Probable imidazolonepropionase (AMDHD1) in Homo sapiens

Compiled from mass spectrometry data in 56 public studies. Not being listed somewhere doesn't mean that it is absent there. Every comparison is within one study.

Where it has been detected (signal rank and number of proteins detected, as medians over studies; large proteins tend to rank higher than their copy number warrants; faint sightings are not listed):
- lens	no. 190 of 880 (2 studies, 110 to 270)
- liver	no. 580 of 4700 (19 studies, middle half 500 to 680)
- bile	no. 390 of 2000 (2 studies, 380 to 410)
- primary hepatocytes	no. 620 of 4900 (3 studies, 440 to 730)
- hepatocytes	no. 740 of 3500 (7 studies, 560 to 980)
- metastatic pancreatic ductal adenocarcinoma tumor	no. 2300 of 7000 (1 study)
- hepatocyte spheroids	no. 1700 of 3200 (3 studies, 1200 to 1700)
- kidney tubules	no. 2100 of 5000 (1 study)
- kidney tubulointerstitium	no. 2600 of 6800 (1 study)
- kidney	no. 2600 of 6400 (1 study)
- liver spheroids	no. 2600 of 5900 (1 study)
- granulosa cells	no. 2800 of 5700 (1 study)
- kidney cortex	no. 3400 of 6200 (1 study)
- NCI-H2030 cells	no. 4000 of 7900 (1 study)
- Huh7 cells (Homo sapiens with MERS coronavirus)	no. 3900 of 6900 (1 study)
- HepG2 cells	no. 4400 of 7300 (6 studies, 2900 to 5400)
- mammary xenograft tumor (Homo sapiens with Mus musculus)	no. 4900 of 8100 (1 study)
- A549 cells	no. 4600 of 6900 (1 study)
- 1321N1 cells	no. 7100 of 11000 (1 study)

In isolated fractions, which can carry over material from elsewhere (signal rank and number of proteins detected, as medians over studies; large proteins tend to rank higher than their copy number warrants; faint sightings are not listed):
- liver, RIPA-insoluble fraction	no. 350 of 1600 (1 study)
- liver, RIPA-soluble fraction	no. 590 of 2200 (1 study)

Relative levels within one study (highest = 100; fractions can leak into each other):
- HCC2157 cells 100, HCC1937 cells 71, HCC1599 cells 65, MDA-MB-453 cells 57, down to BT-549 cells 49
- hepatocytes 100, Kupffer cells 1

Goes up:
- activation for 18 h vs unstimulated, in human Jurkat T cells: 1.7-fold (n=3)

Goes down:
- BRG1 knockout after 8 months vs early time point, in human HCT116 colorectal cancer cells: 1.6-fold (n=2)
- CB039 (24 h) vs DMSO, in human HCT-116 colon cancer cells: 1.7-fold (n=4)
- serum-free substitute vs fetal bovine serum at seeding, 1 week culture, in 3D spheroids of primary human hepatocytes: 1.8-fold (n=4)
- hepatocellular carcinoma tumor vs adjacent non-tumor tissue, in liver tissue from patients with hepatocellular carcinoma: 5.1-fold (n=124)
- hepatocellular carcinoma tumor vs matched adjacent non-tumor tissue, in liver tissue of hepatocellular carcinoma patients: 2.3-fold (n=8)
- lymphocyte-rich hepatocellular carcinoma vs adjacent normal tissue, in formalin-fixed paraffin-embedded liver tissue from patients with hepatocellular carcinoma: 2.8-fold (n=13)
- hepatocellular carcinoma tumor vs adjacent non-tumorous liver, in immune cell-depleted cell pellets (tumor, hepatocyte and stromal cells) from liver tissue of patients with hepatocellular carcinoma: 11-fold (n=29)
- severe alcohol-related hepatitis vs healthy liver, in RIPA-soluble protein fraction of human liver tissue: 1.7-fold (n=11)
- severe alcohol-related hepatitis vs alcohol-related cirrhosis, in RIPA-soluble protein fraction of human liver tissue: 2-fold (n=12)
- M1 polarization (LPS + IFN-gamma) vs M2 polarization (IL-4 + IL-13), in in vitro polarized macrophages derived from blood monocytes of healthy donors: 3.5-fold (n=3)

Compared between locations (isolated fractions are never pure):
- hepatic stellate cells vs hepatocytes, in Homo sapiens: quantified only in Hepatocytes (n=3)
- liver sinusoidal endothelial cells vs hepatocytes, in Homo sapiens: quantified only in Hepatocytes (n=3)